== Mus musculus Fars2 Phenylalanine--tRNA ligase, mitochondrial ==

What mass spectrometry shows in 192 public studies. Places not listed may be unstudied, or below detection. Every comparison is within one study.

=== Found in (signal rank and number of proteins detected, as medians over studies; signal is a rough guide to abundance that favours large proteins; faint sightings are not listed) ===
colon epithelium (Mus musculus with Citrobacter rodentium) [rank 1200 of 6300 (1 study)]
MII oocytes [rank 1500 of 5200 (3 studies, 1400 to 2400)]
cardiomyocytes [rank 1300 of 3900 (2 studies, 1200 to 1500)]
colon epithelial cells [rank 1800 of 6800 (3 studies, 1700 to 1900)]
diaphragm [rank 1800 of 6100 (1 study)]
oocytes [rank 1400 of 3600 (2 studies, 1300 to 1600)]
MIN6 cells [rank 2200 of 8300 (1 study)]
full-grown oocytes [rank 1500 of 3800 (2 studies, 1200 to 1800)]
kidney tubules [rank 1900 of 6100 (2 studies, 1900 to 2000)]
mini-oocytes [rank 2000 of 6000 (1 study)]
Y1 cells [rank 1500 of 3400 (1 study)]
late 2-cell embryo [rank 1900 of 5200 (2 studies, 1200 to 2700)]
heart left ventricle [rank 1700 of 4200 (5 studies, 780 to 2400)]
heart [rank 1800 of 4400 (22 studies, middle half 1400 to 2200)]
gastric epithelial cells [rank 1800 of 4400 (1 study)]
late 1-cell embryo [rank 2000 of 5200 (2 studies, 1300 to 2700)]
B cells [rank 2400 of 7500 (1 study)]
heart infarct border zone [rank 1500 of 2900 (1 study)]
left atrium [rank 2100 of 5300 (2 studies, 1500 to 2700)]
brown adipose tissue [rank 2000 of 4600 (9 studies, middle half 1700 to 2100)]
right ventricle [rank 2100 of 4900 (3 studies, 1500 to 2100)]
left ventricle [rank 2200 of 4900 (4 studies, 1500 to 2600)]
right atrium [rank 2300 of 5500 (2 studies, 1800 to 2800)]
oocytes and preimplantation embryos [rank 1600 of 2600 (1 study)]
Th17 cells [rank 2500 of 6000 (1 study)]
thoracic aorta [rank 2900 of 7900 (1 study)]
brain endothelial cells [rank 2800 of 7200 (1 study)]
1-cell embryo [rank 1700 of 2500 (1 study)]
B16-F10 cells [rank 3000 of 7400 (1 study)]
soleus muscle [rank 2500 of 4900 (4 studies, 1900 to 3000)]
kidney [rank 2700 of 5800 (16 studies, middle half 2000 to 3000)]
IMG microglial cells [rank 3200 of 7700 (2 studies, 2200 to 4300)]
KP-1 cells [rank 2200 of 3600 (1 study)]
hepatoma cells [rank 3500 of 8600 (1 study)]
hepatocytes [rank 3200 of 7100 (2 studies, 2800 to 3600)]
gastrocnemius muscle [rank 2500 of 4300 (2 studies, 2200 to 2800)]
adipose tissue [rank 3100 of 6500 (1 study)]
KPK cells [rank 2400 of 3700 (1 study)]
ovary [rank 3500 of 7900 (1 study)]
liver [rank 3100 of 5700 (43 studies, middle half 2500 to 3400)]
spermatogonia [rank 3400 of 5900 (2 studies, 3100 to 3600)]
spermatocytes [rank 3700 of 7000 (1 study)]
embryonic fibroblasts [rank 3700 of 7000 (2 studies, 3000 to 4400)]
round spermatids [rank 3700 of 7000 (1 study)]
hippocampus [rank 4100 of 8400 (1 study)]
striatum [rank 4300 of 8800 (1 study)]
small intestine epithelium [rank 3200 of 4900 (1 study)]
spinal cord stem cell cultures [rank 4000 of 7700 (1 study)]
stomach [rank 3900 of 7400 (2 studies, 3500 to 4400)]
subcutaneous adipose tissue [rank 4300 of 8700 (1 study)]
forebrain [rank 4000 of 7600 (1 study)]
jejunum [rank 4100 of 7600 (2 studies, 3400 to 4800)]
astrocytes [rank 3900 of 6800 (2 studies, 3300 to 4400)]
hematopoietic progenitor cells [rank 3800 of 6600 (1 study)]
pancreatic islets [rank 4300 of 8500 (2 studies, 4300 to 4400)]
small intestine [rank 3900 of 6900 (1 study)]
gonadal adipose tissue [rank 3800 of 6400 (1 study)]
cerebral cortex [rank 4300 of 7800 (2 studies, 4000 to 4600)]
hippocampal neurons [rank 4300 of 8000 (1 study)]
intestinal epithelial cells [rank 4100 of 7300 (1 study)]
visceral adipose tissue [rank 4600 of 8700 (1 study)]
neuroblastoma tumor [rank 4500 of 8200 (2 studies, 3300 to 5700)]
distal colon [rank 3800 of 6000 (1 study)]
spinal cord macrophages [rank 4600 of 8400 (1 study)]
BV-2 cells [rank 4200 of 7100 (2 studies, 3600 to 4900)]
glomeruli [rank 5000 of 9700 (1 study)]
proximal colon [rank 3900 of 5900 (1 study)]
C2C12 cells [rank 4300 of 7200 (1 study)]
nucleus accumbens [rank 3700 of 5400 (1 study)]
ML-1 cells [rank 4300 of 7000 (1 study)]
CD8+ T cells [rank 4500 of 7700 (3 studies, 3900 to 5400)]
NSC-34 cells [rank 4100 of 6300 (1 study)]
cardiac outflow tract [rank 4100 of 6200 (1 study)]
ileum [rank 4100 of 6100 (1 study)]
embryonic stem cells [rank 4400 of 7200 (5 studies, 1700 to 5700)]
subcutaneous white adipose tissue [rank 4100 of 6100 (1 study)]
lung fibroblasts [rank 4500 of 7100 (1 study)]
podocytes [rank 4700 of 7400 (1 study)]
Neuro-2a cells [rank 4700 of 7200 (2 studies, 4200 to 5100)]
embryo head [rank 4700 of 7400 (1 study)]
splenic red pulp macrophages [rank 4400 of 6400 (1 study)]
thalamus [rank 5200 of 8800 (1 study)]
large intestine [rank 4800 of 7300 (1 study)]
brain [rank 4700 of 6900 (7 studies, 2100 to 6500)]
spleen [rank 5300 of 8800 (2 studies, 4500 to 6200)]
blood progenitor cells [rank 5200 of 8300 (1 study)]
fibroblasts [rank 5200 of 7900 (1 study)]
somites [rank 5100 of 7800 (1 study)]
posterior presomitic mesoderm [rank 5100 of 7800 (1 study)]
colon [rank 5800 of 9400 (2 studies, 5600 to 6100)]
intestine [rank 5400 of 8000 (1 study)]
anterior presomitic mesoderm [rank 5400 of 7800 (1 study)]
testis [rank 6000 of 9500 (2 studies, 5700 to 6300)]
microglia [rank 5800 of 8500 (2 studies, 5100 to 6400)]

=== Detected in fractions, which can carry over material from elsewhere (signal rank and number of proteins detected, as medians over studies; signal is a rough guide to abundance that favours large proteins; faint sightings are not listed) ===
heart, mitochondria [rank 420 of 3000 (1 study)]
brown adipose tissue, mitochondria [rank 640 of 4300 (1 study)]
heart left ventricle, soluble fraction [rank 1600 of 5500 (1 study)]
bone marrow, membranes [rank 2600 of 8900 (1 study)]

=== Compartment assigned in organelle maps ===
mitochondrion [cortical neurons, primary neurons, liver, E14TG2a cells]

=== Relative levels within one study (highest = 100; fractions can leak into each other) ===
kidney 100, liver 69, brain 37
kidney 100, lung 50
MII oocytes 100, late 2-cell embryo 84, late 1-cell embryo 82, 4-cell embryo 80, down to blastocyst 23
kidney 100, liver 70, brain 32
fractions of 4T1 cells: motile vesicles 100, blebbisomes 95, 2800 g pellet 26, large extracellular vesicles 10

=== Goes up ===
primary B cells from mouse lymph nodes; activated vs naive: 2.5x (n=3)
CD19+ B cells sorted from lymph nodes of adult C57BL/6 mice; LPS and IL-4 (24 h) vs naive: 1.7x (n=3)
kidney of C57BL/6J mice; 4 weeks vs 1 week of age: 1.7x (n=10)
liver of mice; liver-specific Lonp1 knockout vs wild type: 2.2x (n=3)
oocytes isolated from mouse ovaries; postnatal day 15 vs day 10: 1.7x (n=6)
subcutaneous white adipose tissue of male C57BL/6J mice; cold (5 °C) vs thermoneutral (30 °C), 3 weeks: 2.5x (n=5)

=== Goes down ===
splenic follicular B cells from mice, sorted and activated in culture with anti-IgM and IL-4 for 24 h; Myc knockout vs control: 1.9x (n=3)
primary CD4+ T cells from mice transduced with a Foxk1 vector vs primary CD4+ T cells from mice transduced with an empty vector; FOXK1 overexpression vs empty vector, both activated with CD3/CD28 for 24 h: 1.6x (n=4)
primary CD4+ T cells from mice transduced with a Foxk1 vector vs primary CD4+ T cells from mice transduced with an empty vector; FOXK1 overexpression vs empty vector, both activated with CD3/CD28 for 48 h: 1.5x (n=4)
in vitro activated cytotoxic T lymphocytes from mouse, maintained in IL-2; Usp30 knockout vs wild type, IL-2 maintained: 2.6x (n=4)
in vitro activated cytotoxic T lymphocytes from mouse, maintained in IL-2; Usp30 knockout vs wild type, both restimulated with anti-CD3 for 4.5 h: 2.8x (n=4)
in vitro activated cytotoxic T lymphocytes from mouse, maintained in IL-2; Usp30 knockout vs wild type, both restimulated with anti-CD3 for 4.5 h plus cycloheximide: 2.6x (n=4)
mouse embryonic fibroblasts and early iPSC colonies during reprogramming with Yamanaka factors; day 3 vs day 0 of reprogramming, wild-type: 3.2x (n=3)
mouse embryonic stem cell-derived gastruloids; 48 h vs 0 h: quantified only in 0 h (n=3)
heart tissue of mice; heterozygous Chchd10 mutant knock-in vs wild type: 1.6x (n=4)
hearts of mice; AAV wild-type Rbm20 vs PBS, in wild-type mice: 1.7x (n=4)
NP-40 soluble fraction of left ventricles of 14-17 week old mice; Rbm20 P635L knock-in vs wild type: 1.3x (n=6)
NP-40 soluble fraction of left ventricles of 14-17 week old mice; Rbm20 R636Q knock-in vs wild type: 1.3x (n=6)
oocyte-like cells (mini-oocytes) induced in culture from mouse embryonic stem cells vs fully grown oocytes collected from ovaries of mice; 4F mini-oocytes (day 21) vs in vivo fully grown oocytes: 2x (n=3)
oocyte-like cells (mini-oocytes) induced in culture from mouse embryonic stem cells vs fully grown oocytes collected from ovaries of mice; 8F mini-oocytes (day 21) vs in vivo fully grown oocytes: 3.5x (n=3)
neural retina of mice at postnatal day 18; rd10 (vehicle-treated) vs normal C57BL/6J: 1.8x (n=4)
right ventricle of mice; Pkp2 conditional knockout vs control: 1.4x (n=5)

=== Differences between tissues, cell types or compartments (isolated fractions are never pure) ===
extracellular vesicles from mouse 4T1 breast cancer cells; MoVes vs large EVs: 7.8x higher (n=3)
Mus musculus; kidney vs brain: 2.7x higher (n=2)
Mus musculus; kidney vs brain: 3.1x higher (n=2)
Mus musculus nuclear extract; kidney vs liver, ZT10: 1.8x higher (n=3)
Mus musculus; liver vs brain: 1.9x higher (n=2)
Mus musculus; liver vs brain: 2.2x higher (n=2)
Mus musculus; lung vs kidney: 2.2x lower (n=3)
Mus musculus nuclear extract; lung vs liver, ZT7: 2.3x lower (n=3)
Mus musculus nuclear extract; lung vs liver, ZT10: 3.8x lower (n=3)
heart tissue of mice; right atrium vs right ventricle: 1.8x lower (n=3)